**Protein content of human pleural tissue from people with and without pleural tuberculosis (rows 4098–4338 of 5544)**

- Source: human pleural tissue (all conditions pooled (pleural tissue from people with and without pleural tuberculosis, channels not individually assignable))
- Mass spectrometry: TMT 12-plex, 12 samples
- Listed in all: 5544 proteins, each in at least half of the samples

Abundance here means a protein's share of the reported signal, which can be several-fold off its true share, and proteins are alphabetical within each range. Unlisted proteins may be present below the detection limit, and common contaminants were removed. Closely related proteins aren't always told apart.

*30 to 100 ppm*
gene	protein id	protein name
AASS	Q9UDR5	Alpha-aminoadipic semialdehyde synthase, mitochondrial
ABHD11	Q8NFV4	sn-1-specific diacylglycerol lipase ABHD11
ACBD6	Q9BR61	Acyl-CoA-binding domain-containing protein 6
ADSS1	Q8N142	Adenylosuccinate synthetase isozyme 1
AFAP1L2	Q8N4X5	Actin filament-associated protein 1-like 2
AFG2A	Q8NB90	ATPase family gene 2 protein homolog A
AGPAT1	Q99943	1-acyl-sn-glycerol-3-phosphate acyltransferase alpha
AIFM2	Q9BRQ8	Ferroptosis suppressor protein 1
AKT3	Q9Y243	RAC-gamma serine/threonine-protein kinase
ALDH1B1	P30837	Aldehyde dehydrogenase X, mitochondrial
ALOX5AP	P20292	Arachidonate 5-lipoxygenase-activating protein
ANKRD17	O75179	Ankyrin repeat domain-containing protein 17
ANKZF1	Q9H8Y5	tRNA endonuclease ANKZF1
APOBEC3C	Q9NRW3	DNA dC->dU-editing enzyme APOBEC-3C
APOOL	Q6UXV4	MICOS complex subunit MIC27
ARHGAP31	Q2M1Z3	Rho GTPase-activating protein 31
ARL15	Q9NXU5	ADP-ribosylation factor-like protein 15
ARMC1	Q9NVT9	Armadillo repeat-containing protein 1
ARSA	P15289	Arylsulfatase A
ASF1A	Q9Y294	Histone chaperone ASF1A
ATOX1	O00244	Copper transport protein ATOX1
ATP6V1F	Q16864	V-type proton ATPase subunit F
ATXN3	P54252	Ataxin-3
AUP1	Q9Y679	Lipid droplet-regulating VLDL assembly factor AUP1
B3GALT6	Q96L58	Beta-1,3-galactosyltransferase 6
BCHE	P06276	Cholinesterase
BECN1	Q14457	Beclin-1
BLTP3A	Q6BDS2	Bridge-like lipid transfer protein family member 3A
C19orf53	Q9UNZ5	Leydig cell tumor 10 kDa protein homolog
C9orf78	Q9NZ63	Splicing factor C9orf78
CA4	P22748	Carbonic anhydrase 4
CD2BP2	O95400	CD2 antigen cytoplasmic tail-binding protein 2
CD300LF	Q8TDQ1	CMRF35-like molecule 1
CD82	P27701	CD82 antigen
CDC40	O60508	Pre-mRNA-processing factor 17
CDK5RAP2	Q96SN8	CDK5 regulatory subunit-associated protein 2
CDKAL1	Q5VV42	Threonylcarbamoyladenosine tRNA methylthiotransferase
CETN3	O15182	Centrin-3
CFD	P00746	Complement factor D
CHD8	Q9HCK8	Chromodomain-helicase-DNA-binding protein 8
CHST14	Q8NCH0	Carbohydrate sulfotransferase 14
CISD1	Q9NZ45	CDGSH iron-sulfur domain-containing protein 1
CMKLR1	Q99788	Chemerin-like receptor 1
CMTR2	Q8IYT2	Cap-specific mRNA (nucleoside-2'-O-)-methyltransferase 2
CNOT4	O95628	CCR4-NOT transcription complex subunit 4
CPXM1	Q96SM3	Probable carboxypeptidase X1
CRIP2	P52943	Cysteine-rich protein 2
CRLF3	Q8IUI8	Cytokine receptor-like factor 3
CRYAB	P02511	Alpha-crystallin B chain
CYB5A	P00167	Cytochrome b5
DAG1	Q14118	Dystroglycan 1
DCP1A	Q9NPI6	mRNA-decapping enzyme 1A
DDX47	Q9H0S4	Probable ATP-dependent RNA helicase DDX47
DHRS1	Q96LJ7	Dehydrogenase/reductase SDR family member 1
DIP2A	Q14689	Disco-interacting protein 2 homolog A
DNAJB14	Q8TBM8	DnaJ homolog subfamily B member 14
DPT	Q07507	Dermatopontin
EGFL7	Q9UHF1	Epidermal growth factor-like protein 7
EHHADH	Q08426	Peroxisomal bifunctional enzyme
ELOA	Q14241	Elongin-A
ENTPD4	Q9Y227	Ectonucleoside triphosphate diphosphohydrolase 4
ENTPD5	O75356	Nucleoside diphosphate phosphatase ENTPD5
EPSTI1	Q96J88	Epithelial-stromal interaction protein 1
ERGIC2	Q96RQ1	Endoplasmic reticulum-Golgi intermediate compartment protein 2
EXOSC3	Q9NQT5	Exosome complex component RRP40
FADD	Q13158	FAS-associated death domain protein
FAM98A	Q8NCA5	Protein FAM98A
FCGR3A	P08637	Low affinity immunoglobulin gamma Fc region receptor III-A
FST	P19883	Follistatin
GALNT4	Q8N4A0	Polypeptide N-acetylgalactosaminyltransferase 4
GLT8D1	Q68CQ7	Glycosyltransferase 8 domain-containing protein 1
GOSR2	O14653	Golgi SNAP receptor complex member 2
GRAPL	Q8TC17	GRB2-related adapter protein-like
GSTM2	P28161	Glutathione S-transferase Mu 2
GTF3A	Q92664	Transcription factor IIIA
HARS2	P49590	Histidine--tRNA ligase, mitochondrial
HCK	P08631	Tyrosine-protein kinase HCK
HDAC6	Q9UBN7	Protein deacetylase HDAC6
HDAC7	Q8WUI4	Histone deacetylase 7
HIBADH	P31937	3-hydroxyisobutyrate dehydrogenase, mitochondrial
HLTF	Q14527	Helicase-like transcription factor
HSDL1	Q3SXM5	Inactive hydroxysteroid dehydrogenase-like protein 1
HSPBP1	Q9NZL4	Hsp70-binding protein 1
IDH3G	P51553	Isocitrate dehydrogenase [NAD] subunit gamma, mitochondrial
IGHV2-70	P01814	Immunoglobulin heavy variable 2-70
IGHV3-73	A0A0B4J1V6	Immunoglobulin heavy variable 3-73
IGLV5-39	A0A0G2JS06	Immunoglobulin lambda variable 5-39
INPP5B	P32019	Type II inositol 1,4,5-trisphosphate 5-phosphatase
INPPL1	O15357	Phosphatidylinositol 3,4,5-trisphosphate 5-phosphatase 2
INTS14	Q96SY0	Integrator complex subunit 14
INTS7	Q9NVH2	Integrator complex subunit 7
IRF3	Q14653	Interferon regulatory factor 3
IRF4	Q15306	Interferon regulatory factor 4
IRF8	Q02556	Interferon regulatory factor 8
ISCU	Q9H1K1	Iron-sulfur cluster assembly enzyme ISCU
ITCH	Q96J02	E3 ubiquitin-protein ligase Itchy homolog
JPT1	Q9UK76	Jupiter microtubule associated homolog 1
KCTD5	Q9NXV2	BTB/POZ domain-containing protein KCTD5
KDM4B	O94953	Lysine-specific demethylase 4B
KIAA2013	Q8IYS2	Uncharacterized protein KIAA2013
KLHL4	Q9C0H6	Kelch-like protein 4
KRIT1	O00522	Krev interaction trapped protein 1
LAMA2	P24043	Laminin subunit alpha-2
LAMTOR2	Q9Y2Q5	Ragulator complex protein LAMTOR2
LAMTOR5	O43504	Ragulator complex protein LAMTOR5
LAPTM5	Q13571	Lysosomal-associated transmembrane protein 5
LCK	P06239	Tyrosine-protein kinase Lck
LEMD3	Q9Y2U8	Inner nuclear membrane protein Man1
LMO7	Q8WWI1	LIM domain only protein 7
LRRC25	Q8N386	Leucine-rich repeat-containing protein 25
LSM6	P62312	U6 snRNA-associated Sm-like protein LSm6
MADD	Q8WXG6	MAP kinase-activating death domain protein
MAIP1	Q8WWC4	m-AAA protease-interacting protein 1, mitochondrial
MAOB	P27338	Amine oxidase [flavin-containing] B
MAP2K2	P36507	Dual specificity mitogen-activated protein kinase kinase 2
MAP3K7	O43318	Mitogen-activated protein kinase kinase kinase 7
MARCO	Q9UEW3	Macrophage receptor MARCO
MBOAT2	Q6ZWT7	Membrane-bound glycerophospholipid O-acyltransferase 2
MICOS13	Q5XKP0	MICOS complex subunit MIC13
MIDEAS	Q6PJG2	Mitotic deacetylase-associated SANT domain protein
MIF4GD	A9UHW6	MIF4G domain-containing protein
MOCS3	O95396	Adenylyltransferase and sulfurtransferase MOCS3
MRPL22	Q9NWU5	Large ribosomal subunit protein uL22m
MRPL55	Q7Z7F7	Large ribosomal subunit protein mL55
MRPS10	P82664	Small ribosomal subunit protein uS10m
MRRF	Q96E11	Ribosome-recycling factor, mitochondrial
MT-CO2	P00403	Cytochrome c oxidase subunit 2
MTMR12	Q9C0I1	Myotubularin-related protein 12
MYADM	Q96S97	Myeloid-associated differentiation marker
NADK2	Q4G0N4	NAD kinase 2, mitochondrial
NAXE	Q8NCW5	NAD(P)H-hydrate epimerase
NBL1	P41271	Neuroblastoma suppressor of tumorigenicity 1
NBR1	Q14596	Next to BRCA1 gene 1 protein
NCBP2	P52298	Nuclear cap-binding protein subunit 2
NDE1	Q9NXR1	Nuclear distribution protein nudE homolog 1
NDST1	P52848	Bifunctional heparan sulfate N-deacetylase/N-sulfotransferase 1
NDUFA12	Q9UI09	NADH dehydrogenase [ubiquinone] 1 alpha subcomplex subunit 12
NDUFAF4	Q9P032	NADH dehydrogenase [ubiquinone] 1 alpha subcomplex assembly factor 4
NDUFB6	O95139	NADH dehydrogenase [ubiquinone] 1 beta subcomplex subunit 6
NEDD1	Q8NHV4	Protein NEDD1
NELFE	P18615	Negative elongation factor E
NFAM1	Q8NET5	NFAT activation molecule 1
NFIC	P08651	Nuclear factor 1 C-type
NHP2	Q9NX24	H/ACA ribonucleoprotein complex subunit 2
NLRX1	Q86UT6	NLR family member X1
NMRAL1	Q9HBL8	NmrA-like family domain-containing protein 1
NOP14	P78316	Nucleolar protein 14
NOP9	Q86U38	Nucleolar protein 9
NOS3	P29474	Nitric oxide synthase 3
NQO2	P16083	Ribosyldihydronicotinamide dehydrogenase [quinone]
NVL	O15381	Nuclear valosin-containing protein-like
OSBPL1A	Q9BXW6	Oxysterol-binding protein-related protein 1
OTUD6B	Q8N6M0	Deubiquitinase OTUD6B
PADI2	Q9Y2J8	Protein-arginine deiminase type-2
PELO	Q9BRX2	Protein pelota homolog
PF4	P02776	Platelet factor 4
PHACTR2	O75167	Phosphatase and actin regulator 2
PHF5A	Q7RTV0	PHD finger-like domain-containing protein 5A
PI4KB	Q9UBF8	Phosphatidylinositol 4-kinase beta
PIK3C2A	O00443	Phosphatidylinositol 4-phosphate 3-kinase C2 domain-containing subunit alpha
PIK3R6	Q5UE93	Phosphoinositide 3-kinase regulatory subunit 6
PKLR	P30613	Pyruvate kinase PKLR
PLEKHA1	Q9HB21	Pleckstrin homology domain-containing family A member 1
PLEKHO1	Q53GL0	Pleckstrin homology domain-containing family O member 1
PNMA2	Q9UL42	Paraneoplastic antigen Ma2
PPIL4	Q8WUA2	Peptidyl-prolyl cis-trans isomerase-like 4
PPP1R8	Q12972	Nuclear inhibitor of protein phosphatase 1
PPP4C	P60510	Serine/threonine-protein phosphatase 4 catalytic subunit
PSD4	Q8NDX1	PH and SEC7 domain-containing protein 4
PTAFR	P25105	Platelet-activating factor receptor
PTDSS1	P48651	Phosphatidylserine synthase 1
PTPRCAP	Q14761	Protein tyrosine phosphatase receptor type C-associated protein
PTX3	P26022	Pentraxin-related protein PTX3
PUM2	Q8TB72	Pumilio homolog 2
PXK	Q7Z7A4	PX domain-containing protein kinase-like protein
PYCR1	P32322	Pyrroline-5-carboxylate reductase 1, mitochondrial
RAB13	P51153	Ras-related protein Rab-13
RAB43	Q86YS6	Ras-related protein Rab-43
RABL2B	Q9UNT1	Rab-like protein 2B
RCL1	Q9Y2P8	RNA 3'-terminal phosphate cyclase-like protein
RER1	O15258	Protein RER1
RIF1	Q5UIP0	Telomere-associated protein RIF1
RPAP1	Q9BWH6	RNA polymerase II-associated protein 1
RPIA	P49247	Ribose-5-phosphate isomerase
RPL14	P50914	Large ribosomal subunit protein eL14
RPS14	P62263	Small ribosomal subunit protein uS11
RRP1	P56182	Ribosomal RNA processing protein 1 homolog A
RXRB	P28702	Retinoic acid receptor RXR-beta
S100A13	Q99584	Protein S100-A13
SAP30BP	Q9UHR5	SAP30-binding protein
SAR1B	Q9Y6B6	Small COPII coat GTPase SAR1B
SARAF	Q96BY9	Store-operated calcium entry-associated regulatory factor
SCARF1	Q14162	Scavenger receptor class F member 1
SDF2	Q99470	Stromal cell-derived factor 2
SEPSECS	Q9HD40	O-phosphoseryl-tRNA(Sec) selenium transferase
SEPTIN5	Q99719	Septin-5
SLC29A3	Q9BZD2	Equilibrative nucleoside transporter 3
SLU7	O95391	Pre-mRNA-splicing factor SLU7
SNU13	P55769	NHP2-like protein 1
SP1	P08047	Transcription factor Sp1
SPART	Q8N0X7	Spartin
SPATA13	Q96N96	Spermatogenesis-associated protein 13
SPATS2	Q86XZ4	Spermatogenesis-associated serine-rich protein 2
SPN	P16150	Leukosialin
SRSF6	Q13247	Serine/arginine-rich splicing factor 6
ST7	Q9NRC1	Suppressor of tumorigenicity 7 protein
STIM2	Q9P246	Stromal interaction molecule 2
STK11IP	Q8N1F8	Serine/threonine-protein kinase 11-interacting protein
STRN3	Q13033	Striatin-3
STX10	O60499	Syntaxin-10
TACC3	Q9Y6A5	Transforming acidic coiled-coil-containing protein 3
TAF6	P49848	Transcription initiation factor TFIID subunit 6
TCAF1	Q9Y4C2	TRPM8 channel-associated factor 1
TCF25	Q9BQ70	Ribosome quality control complex subunit TCF25
TEC	P42680	Tyrosine-protein kinase Tec
TMEM63A	O94886	Mechanosensitive cation channel TMEM63A
TMEM87A	Q8NBN3	Transmembrane protein 87A
TNIP2	Q8NFZ5	TNFAIP3-interacting protein 2
TPMT	P51580	Thiopurine S-methyltransferase
TRIM16	O95361	Tripartite motif-containing protein 16
TRMT1L	Q7Z2T5	tRNA (guanine(27)-N(2))-dimethyltransferase
TRMT2A	Q8IZ69	tRNA (uracil-5-)-methyltransferase homolog A
U2AF1	Q01081	Splicing factor U2AF 35 kDa subunit
UBE2E2	Q96LR5	Ubiquitin-conjugating enzyme E2 E2
UBE2F	Q969M7	NEDD8-conjugating enzyme UBE2F
UBL3	O95164	Ubiquitin-like protein 3
UPF2	Q9HAU5	Regulator of nonsense transcripts 2
USE1	Q9NZ43	Vesicle transport protein USE1
USF1	P22415	Upstream stimulatory factor 1
UTP18	Q9Y5J1	U3 small nucleolar RNA-associated protein 18 homolog
VAMP4	O75379	Vesicle-associated membrane protein 4
VPS37C	A5D8V6	Vacuolar protein sorting-associated protein 37C
VSIR	Q9H7M9	V-type immunoglobulin domain-containing suppressor of T-cell activation
WDR41	Q9HAD4	WD repeat-containing protein 41
WDR45	Q9Y484	WD repeat domain phosphoinositide-interacting protein 4
WLS	Q5T9L3	Protein wntless homolog
YY1	P25490	Transcriptional repressor protein YY1
ZFAND2B	Q8WV99	AN1-type zinc finger protein 2B
ZFPL1	O95159	Zinc finger protein-like 1
ZMYND8	Q9ULU4	MYND-type zinc finger-containing chromatin reader ZMYND8
ZNF66	Q6ZN08	Zinc finger protein 66